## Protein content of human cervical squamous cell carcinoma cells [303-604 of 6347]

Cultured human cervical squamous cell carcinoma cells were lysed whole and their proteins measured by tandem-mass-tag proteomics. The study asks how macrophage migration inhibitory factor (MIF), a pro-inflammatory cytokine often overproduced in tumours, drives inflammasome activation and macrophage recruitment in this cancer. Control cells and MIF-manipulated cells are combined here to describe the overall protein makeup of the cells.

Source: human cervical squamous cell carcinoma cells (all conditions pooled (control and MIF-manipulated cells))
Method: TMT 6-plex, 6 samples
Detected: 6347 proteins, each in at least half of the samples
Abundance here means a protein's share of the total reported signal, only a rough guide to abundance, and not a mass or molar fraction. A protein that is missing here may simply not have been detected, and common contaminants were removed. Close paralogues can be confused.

| gene name | protein name | share (ppm) |
| --- | --- | --- |
| RPS4X | Small ribosomal subunit protein eS4, X isoform | 580 |
| EIF3B | Eukaryotic translation initiation factor 3 subunit B | 580 |
| BAZ1B | Tyrosine-protein kinase BAZ1B | 580 |
| PLXNB2 | Plexin-B2 | 580 |
| RPS2 | Small ribosomal subunit protein uS5 | 570 |
| ITGB1 | Integrin beta-1 | 570 |
| AP2M1 |  | 570 |
| LGALS1 | Galectin-1 | 570 |
| EIF2S1 | Eukaryotic translation initiation factor 2 subunit 1 | 570 |
| ALPP | Alkaline phosphatase, placental type | 570 |
| EIF3L |  | 570 |
| ALDH9A1 | 4-trimethylaminobutyraldehyde dehydrogenase | 570 |
| NUP133 | Nuclear pore complex protein Nup133 | 560 |
| POLR2A |  | 560 |
| ACAT1 | Acetyl-CoA acetyltransferase, mitochondrial | 560 |
| XRN2 | 5'-3' exoribonuclease 2 | 560 |
| LMNB2 | Lamin-B2 | 560 |
| WARS1 | Tryptophan--tRNA ligase, cytoplasmic | 560 |
| MYBBP1A | Myb-binding protein 1A | 560 |
| IDE | Insulin-degrading enzyme | 560 |
| LAP3 | Cytosol aminopeptidase | 560 |
| UAP1 | UDP-N-acetylhexosamine pyrophosphorylase | 560 |
| HSPA8 | Heat shock cognate 71 kDa protein | 560 |
| OAS3 | 2'-5'-oligoadenylate synthase 3 | 560 |
| GFM1 | Elongation factor G, mitochondrial | 550 |
| PUF60 | Poly(U)-binding-splicing factor PUF60 | 550 |
| EEF1A1 | Elongation factor 1-alpha 1 | 550 |
| MACROH2A1 | Core histone macro-H2A.1 | 550 |
| DHX29 |  | 550 |
| CTTN | Src substrate cortactin | 550 |
| HK1 |  | 550 |
| UGP2 |  | 550 |
| SLC25A3 | Solute carrier family 25 member 3 | 550 |
| PNPT1 | Polyribonucleotide nucleotidyltransferase 1, mitochondrial | 550 |
| POLD1 |  | 550 |
| TXN | Thioredoxin | 550 |
| ECH1 | Delta(3,5)-Delta(2,4)-dienoyl-CoA isomerase, mitochondrial | 540 |
| ALDH18A1 | Delta-1-pyrroline-5-carboxylate synthase | 540 |
| API5 | Apoptosis inhibitor 5 | 540 |
| RRBP1 | Ribosome-binding protein 1 | 540 |
| ECPAS |  | 540 |
| PSMD11 | 26S proteasome non-ATPase regulatory subunit 11 | 540 |
| PSMD3 | 26S proteasome non-ATPase regulatory subunit 3 | 540 |
| ATM | Serine-protein kinase ATM | 540 |
| CALR | Calreticulin | 540 |
| COPB1 | Coatomer subunit beta | 540 |
| MIA3 | Transport and Golgi organization protein 1 homolog | 540 |
| MARS1 | Methionine--tRNA ligase, cytoplasmic | 530 |
| SLC25A24 | Mitochondrial adenyl nucleotide antiporter SLC25A24 | 530 |
| EEF1G | Elongation factor 1-gamma | 530 |
| ATP6V1A | V-type proton ATPase catalytic subunit A | 530 |
| NOP56 | Nucleolar protein 56 | 530 |
| CYFIP1 | Cytoplasmic FMR1-interacting protein 1 | 530 |
| PRKCSH |  | 530 |
| EIF5B | Eukaryotic translation initiation factor 5B | 530 |
| AGPS | Alkyldihydroxyacetonephosphate synthase, peroxisomal | 530 |
| UBA6 | Ubiquitin-like modifier-activating enzyme 6 | 530 |
| TRIM28 | Transcription intermediary factor 1-beta | 530 |
| PSMD12 | 26S proteasome non-ATPase regulatory subunit 12 | 520 |
| PCYOX1 | Prenylcysteine oxidase 1 | 520 |
| VPS35 | Vacuolar protein sorting-associated protein 35 | 520 |
| UBR5 | E3 ubiquitin-protein ligase UBR5 | 520 |
| PAFAH1B1 | Platelet-activating factor acetylhydrolase IB subunit beta | 520 |
| PGM1 | Phosphoglucomutase-1 | 520 |
| CAPZB |  | 520 |
| RPN1 | Dolichyl-diphosphooligosaccharide--protein glycosyltransferase subunit 1 | 520 |
| XPO7 |  | 520 |
| TRAP1 | Heat shock protein 75 kDa, mitochondrial | 520 |
| USP14 | Ubiquitin carboxyl-terminal hydrolase 14 | 520 |
| AP3D1 |  | 520 |
| SACM1L | Phosphatidylinositol-3-phosphatase SAC1 | 520 |
| TCERG1 | Transcription elongation regulator 1 | 520 |
| KIF4A | Chromosome-associated kinesin KIF4A | 520 |
| ETFA | Electron transfer flavoprotein subunit alpha, mitochondrial | 520 |
| TAGLN2 | Transgelin-2 | 520 |
| CKAP4 | Cytoskeleton-associated protein 4 | 510 |
| HERC4 | Probable E3 ubiquitin-protein ligase HERC4 | 510 |
| MTREX | Exosome RNA helicase MTR4 | 510 |
| PEBP1 | Phosphatidylethanolamine-binding protein 1 | 510 |
| AK2 |  | 510 |
| ACAD9 | Complex I assembly factor ACAD9, mitochondrial | 510 |
| HEATR5A |  | 510 |
| DDX23 | Probable ATP-dependent RNA helicase DDX23 | 510 |
| RPL4 | Large ribosomal subunit protein uL4 | 510 |
| NAMPT | Nicotinamide phosphoribosyltransferase | 510 |
| PSMC3 | 26S proteasome regulatory subunit 6A | 510 |
| COPS4 | COP9 signalosome complex subunit 4 | 510 |
| HELLS |  | 510 |
| SAE1 | SUMO-activating enzyme subunit 1 | 500 |
| PYGB | Glycogen phosphorylase, brain form | 500 |
| AP3B1 | AP-3 complex subunit beta-1 | 500 |
| SMARCC2 | SWI/SNF complex subunit SMARCC2 | 500 |
| UTP20 | Small subunit processome component 20 homolog | 500 |
| RAI14 | Ankycorbin | 500 |
| RPLP0 | Large ribosomal subunit protein uL10 | 500 |
| CPT2 | Carnitine O-palmitoyltransferase 2, mitochondrial | 500 |
| STEAP4 | Metalloreductase STEAP4 | 500 |
| PSMC4 | 26S proteasome regulatory subunit 6B | 500 |
| TLN2 | Talin-2 | 500 |
| RPL7 | Large ribosomal subunit protein uL30 | 500 |
| RPL7A | Large ribosomal subunit protein eL8 | 490 |
| RPSA |  | 490 |
| ACSL3 | Fatty acid CoA ligase Acsl3 | 490 |
| VWA8 | von Willebrand factor A domain-containing protein 8 | 490 |
| CAPN2 | Calpain-2 catalytic subunit | 490 |
| DDX6 | Probable ATP-dependent RNA helicase DDX6 | 490 |
| RAB3GAP1 | Rab3 GTPase-activating protein catalytic subunit | 490 |
| SHMT1 | Serine hydroxymethyltransferase, cytosolic | 490 |
| CARS1 | Cysteine--tRNA ligase, cytoplasmic | 490 |
| PSAT1 | Phosphoserine aminotransferase | 490 |
| SIN3A | Paired amphipathic helix protein Sin3a | 490 |
| CAT |  | 480 |
| CANX | Calnexin | 480 |
| HEXB | Beta-hexosaminidase subunit beta | 480 |
| TPP2 |  | 480 |
| UBTF |  | 480 |
| CAPN1 | Calpain-1 catalytic subunit | 480 |
| IDH3B |  | 480 |
| PDHA1 |  | 480 |
| HEXA |  | 480 |
| UGDH | UDP-glucose 6-dehydrogenase | 480 |
| NIBAN2 | Protein Niban 2 | 480 |
| YLPM1 | YLP motif-containing protein 1 | 480 |
| THOC2 | THO complex subunit 2 | 480 |
| ADAR | Double-stranded RNA-specific adenosine deaminase | 480 |
| ATAD2 | ATPase family AAA domain-containing protein 2 | 480 |
| PSMC6 |  | 480 |
| AP2B1 | AP-2 complex subunit beta | 470 |
| SRRT | Serrate RNA effector molecule homolog | 470 |
| EIF3E | Eukaryotic translation initiation factor 3 subunit E | 470 |
| WDR1 |  | 470 |
| DNAJC7 | DnaJ homolog subfamily C member 7 | 470 |
| FBL | rRNA 2'-O-methyltransferase fibrillarin | 470 |
| GALNT2 | Polypeptide N-acetylgalactosaminyltransferase 2 | 470 |
| PRMT1 | Protein arginine N-methyltransferase 1 | 470 |
| FUCA2 | Plasma alpha-L-fucosidase | 470 |
| GLG1 | Golgi apparatus protein 1 | 470 |
| GEMIN5 | Gem-associated protein 5 | 460 |
| TOMM70 | Mitochondrial import receptor subunit TOM70 | 460 |
| RPL6 | Large ribosomal subunit protein eL6 | 460 |
| PGM2 | Phosphopentomutase | 460 |
| PSMC5 | 26S proteasome regulatory subunit 8 | 460 |
| CPSF1 | Cleavage and polyadenylation specificity factor subunit 1 | 460 |
| CNP | 2',3'-cyclic-nucleotide 3'-phosphodiesterase | 460 |
| SUPT6H | Transcription elongation factor SPT6 | 460 |
| CPNE3 | Copine-3 | 460 |
| PDPR | Pyruvate dehydrogenase phosphatase regulatory subunit, mitochondrial | 460 |
| UGT1A7 | UDP-glucuronosyltransferase 1A7 | 460 |
| OLA1 |  | 460 |
| STAT1 | Signal transducer and activator of transcription 1-alpha/beta | 460 |
| RRP12 | RRP12-like protein | 460 |
| IPO7 | Importin-7 | 450 |
| PRPF6 | Pre-mRNA-processing factor 6 | 450 |
| FUBP3 | Far upstream element-binding protein 3 | 450 |
| PSMC2 | 26S proteasome regulatory subunit 7 | 450 |
| TRIM29 | Tripartite motif-containing protein 29 | 450 |
| CAST |  | 450 |
| ETFB | Electron transfer flavoprotein subunit beta | 450 |
| MYO6 |  | 450 |
| GAPVD1 | GTPase-activating protein and VPS9 domain-containing protein 1 | 450 |
| UQCRC2 | Cytochrome b-c1 complex subunit 2, mitochondrial | 450 |
| SKIC3 | Superkiller complex protein 3 | 440 |
| STAG2 | Cohesin subunit SA-2 | 440 |
| PAPSS2 | Bifunctional 3'-phosphoadenosine 5'-phosphosulfate synthase 2 | 440 |
| HEATR1 | HEAT repeat-containing protein 1 | 440 |
| KARS1 | Lysine--tRNA ligase | 440 |
| TNPO1 | Transportin-1 | 440 |
| TXNDC5 | Thioredoxin domain-containing protein 5 | 440 |
| SUCLG2 | Succinate--CoA ligase [GDP-forming] subunit beta, mitochondrial | 440 |
| MYO1E | Unconventional myosin-Ie | 440 |
| PSMA4 | Proteasome subunit alpha type-4 | 440 |
| TMPO | Lamina-associated polypeptide 2, isoform alpha | 440 |
| EVPL | Envoplakin | 440 |
| XPO5 | Exportin-5 | 440 |
| YWHAZ | 14-3-3 protein zeta/delta | 440 |
| PSME2 |  | 440 |
| PRMT5 | Protein arginine N-methyltransferase 5 | 440 |
| FTO | Alpha-ketoglutarate-dependent dioxygenase FTO | 440 |
| PSMA1 | Proteasome subunit alpha type-1 | 440 |
| RPS27A | Ubiquitin-ribosomal protein eS31 fusion protein | 440 |
| KHSRP | Far upstream element-binding protein 2 | 440 |
| PPP2R1A | Serine/threonine-protein phosphatase 2A 65 kDa regulatory subunit A alpha isoform | 440 |
| XAB2 | Pre-mRNA-splicing factor SYF1 | 430 |
| PRPF19 | Pre-mRNA-processing factor 19 | 430 |
| PLCB3 | 1-phosphatidylinositol 4,5-bisphosphate phosphodiesterase beta-3 | 430 |
| EPS15L1 | Epidermal growth factor receptor substrate 15-like 1 | 430 |
| AGL | Glycogen debranching enzyme | 430 |
| MOV10 | Helicase MOV-10 | 430 |
| ANKFY1 | Rabankyrin-5 | 430 |
| SF3A3 | Splicing factor 3A subunit 3 | 430 |
| LMAN1 | Protein ERGIC-53 | 430 |
| CPT1A | Carnitine O-palmitoyltransferase 1, liver isoform | 430 |
| PSMD6 | 26S proteasome non-ATPase regulatory subunit 6 | 430 |
| TRIM25 | E3 ubiquitin/ISG15 ligase TRIM25 | 430 |
| NASP | Nuclear autoantigenic sperm protein | 430 |
| HNRNPA3 | Heterogeneous nuclear ribonucleoprotein A3 | 430 |
| CTR9 | RNA polymerase-associated protein CTR9 homolog | 430 |
| RUFY1 | RUN and FYVE domain-containing protein 1 | 430 |
| RPS9 | Small ribosomal subunit protein uS4 | 430 |
| PPIA | Peptidyl-prolyl cis-trans isomerase A | 430 |
| PFAS | Phosphoribosylformylglycinamidine synthase | 430 |
| ADK |  | 430 |
| TP53BP1 | TP53-binding protein 1 | 430 |
| CSNK2A2 | Casein kinase II subunit alpha' | 420 |
| HP1BP3 | Heterochromatin protein 1-binding protein 3 | 420 |
| MYO1B | Unconventional myosin-Ib | 420 |
| ERP29 | Endoplasmic reticulum resident protein 29 | 420 |
| GLOD4 |  | 420 |
| ARPC2 | Actin-related protein 2/3 complex subunit 2 | 420 |
| ARHGEF1 |  | 420 |
| MRE11 | Double-strand break repair protein MRE11 | 420 |
| CYP51A1 | Lanosterol 14-alpha demethylase | 420 |
| ERAP1 | Endoplasmic reticulum aminopeptidase 1 | 420 |
| NUDC | Nuclear migration protein nudC | 420 |
| PHB2 | Prohibitin-2 | 420 |
| RPS11 | Small ribosomal subunit protein uS17 | 420 |
| TJP1 |  | 420 |
| GTF3C1 | General transcription factor 3C polypeptide 1 | 420 |
| ARCN1 |  | 420 |
| AIFM1 | Apoptosis-inducing factor 1, mitochondrial | 410 |
| NUP188 | Nucleoporin NUP188 | 410 |
| CCAR1 | Cell division cycle and apoptosis regulator protein 1 | 410 |
| ECHS1 | Enoyl-CoA hydratase, mitochondrial | 410 |
| EFL1 | Elongation factor-like GTPase 1 | 410 |
| MAT2A | S-adenosylmethionine synthase isoform type-2 | 410 |
| CDC73 | Parafibromin | 410 |
| PCK2 | Phosphoenolpyruvate carboxykinase [GTP], mitochondrial | 410 |
| SLC27A2 | Long-chain fatty acid transport protein 2 | 410 |
| HLTF | Helicase-like transcription factor | 410 |
| EIF4G2 | Eukaryotic translation initiation factor 4 gamma 2 | 410 |
| SRP72 |  | 410 |
| EHD2 | EH domain-containing protein 2 | 410 |
| ABCD3 | ATP-binding cassette sub-family D member 3 | 410 |
| ILF2 | Interleukin enhancer-binding factor 2 | 410 |
| SYMPK | Symplekin | 410 |
| MYL12A |  | 410 |
| HARS1 | Histidine--tRNA ligase, cytoplasmic | 410 |
| GSN | Gelsolin | 410 |
| HMGB1 | High mobility group protein B1 | 410 |
| SMU1 | WD40 repeat-containing protein SMU1 | 410 |
| ESYT2 |  | 410 |
| DLD | Dihydrolipoyl dehydrogenase, mitochondrial | 400 |
| SLK | STE20-like serine/threonine-protein kinase | 400 |
| PSMC1 | 26S proteasome regulatory subunit 4 | 400 |
| CSRP1 | Cysteine and glycine-rich protein 1 | 400 |
| NRDC | Nardilysin | 400 |
| TPT1 |  | 400 |
| PSMD13 | 26S proteasome non-ATPase regulatory subunit 13 | 400 |
| SERBP1 | SERPINE1 mRNA-binding protein 1 | 400 |
| DBI | Acyl-CoA-binding protein | 400 |
| PAICS | Bifunctional phosphoribosylaminoimidazole carboxylase/phosphoribosylaminoimidazole succinocarboxamide synthetase | 400 |
| FLII | Protein flightless-1 homolog | 400 |
| DEK |  | 400 |
| USO1 | General vesicular transport factor p115 | 400 |
| SEC23IP | SEC23-interacting protein | 400 |
| EEF1B2 | Elongation factor 1-beta | 400 |
| RPL9 | Large ribosomal subunit protein uL6 | 390 |
| RSL1D1 | Ribosomal L1 domain-containing protein 1 | 390 |
| STRAP | Serine-threonine kinase receptor-associated protein | 390 |
| THOP1 | Thimet oligopeptidase | 390 |
| UMPS | Uridine 5'-monophosphate synthase | 390 |
| ASPH | Aspartyl/asparaginyl beta-hydroxylase | 390 |
| LAMA5 | Laminin subunit alpha-5 | 390 |
| HDGF |  | 390 |
| ANXA11 | Annexin A11 | 390 |
| FARSB | Phenylalanine--tRNA ligase beta subunit | 390 |
| TRIP13 | Pachytene checkpoint protein 2 homolog | 390 |
| RAB7A | Ras-related protein Rab-7a | 390 |
| CUL4B |  | 390 |
| FLOT2 | Flotillin-2 | 390 |
| NLN | Neurolysin, mitochondrial | 390 |
| CFL1 |  | 390 |
| SLC12A4 | Solute carrier family 12 member 4 | 390 |
| PPP1R12A | Protein phosphatase 1 regulatory subunit 12A | 390 |
| ZFR | Zinc finger RNA-binding protein | 390 |
| EXOSC10 | Exosome complex component 10 | 390 |
| HNRNPF | Heterogeneous nuclear ribonucleoprotein F | 390 |
| ANXA4 | Annexin A4 | 390 |
| CUL5 | Cullin-5 | 390 |
| CBR1 | Carbonyl reductase [NADPH] 1 | 390 |
| AP1G1 | AP-1 complex subunit gamma-1 | 390 |
| FAM120A | Constitutive coactivator of PPAR-gamma-like protein 1 | 390 |
| GSR | Glutathione reductase, mitochondrial | 390 |
| POGLUT3 | Protein O-glucosyltransferase 3 | 390 |
| RFC4 | Replication factor C subunit 4 | 390 |
| DPP9 | Dipeptidyl peptidase 9 | 390 |
| OAT | Ornithine aminotransferase, mitochondrial | 390 |
| ACIN1 | Apoptotic chromatin condensation inducer in the nucleus | 390 |
| LSS | Lanosterol synthase | 390 |
| NPM1 | Nucleophosmin | 390 |
| VAV2 | Guanine nucleotide exchange factor VAV2 | 390 |
| POLA1 |  | 380 |
| NOP58 | Nucleolar protein 58 | 380 |
| ALDH1A3 | Retinaldehyde dehydrogenase 3 | 380 |
| SEC31A |  | 380 |
| XPNPEP1 | Xaa-Pro aminopeptidase 1 | 380 |
| UNC45A |  | 380 |
| ALDH3A2 | Aldehyde dehydrogenase family 3 member A2 | 380 |
| CPOX |  | 380 |
| ABCE1 | ATP-binding cassette sub-family E member 1 | 380 |
| DPP3 | Dipeptidyl peptidase 3 | 380 |
| CEBPZ | CCAAT/enhancer-binding protein zeta | 380 |